SRL Sarcalumenin in Bos taurus [F1MJW7]

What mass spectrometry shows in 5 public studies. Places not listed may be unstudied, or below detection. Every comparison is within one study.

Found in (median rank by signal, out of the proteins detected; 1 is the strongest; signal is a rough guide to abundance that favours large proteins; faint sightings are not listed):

• longissimus thoracis muscle: rank 73 of 600 (1 study)
• skeletal muscle: rank 110 of 580 (2 studies, 82 to 140)
• myoblasts: rank 580 of 4800 (1 study)

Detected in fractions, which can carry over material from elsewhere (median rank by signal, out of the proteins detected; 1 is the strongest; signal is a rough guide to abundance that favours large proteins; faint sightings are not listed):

• heart, mitochondria: rank 220 of 3500 (1 study)

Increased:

• conventional differentiation medium vs undifferentiated myoblasts in myoblast medium — primary bovine myoblast lines derived from skeletal muscle and expanded in culture — 3.4x (n=2)